# ACyLtransferase-like (acl-14) in Caenorhabditis elegans

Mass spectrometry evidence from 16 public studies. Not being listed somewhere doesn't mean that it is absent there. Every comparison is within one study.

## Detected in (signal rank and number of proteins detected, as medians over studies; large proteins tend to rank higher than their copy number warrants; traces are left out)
- whole worm: #820 of 1400 (1 study)
- young adult: #1700 of 5200 (2 studies, 1600 to 1800)
- whole animal: #2300 of 5000 (3 studies, 380 to 2800)
- whole body: #2300 of 5100 (4 studies, 1300 to 2400)
- whole organism: #2200 of 4500 (4 studies, 1700 to 2700)

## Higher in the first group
- day 6 vs day 0, wild type, in insoluble protein aggregates from Caenorhabditis elegans: 1.7× (n=3)

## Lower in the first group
- added Sip1 vs no added chaperone, in soluble fraction of lysate from non-synchronized hsp-17 deletion Caenorhabditis elegans heated at 37 °C: 3.2× (n=4)
- daf-2(e1370) vs wild type, both at day 15 of adulthood, in whole adult C. elegans worms: 1.7× (n=4)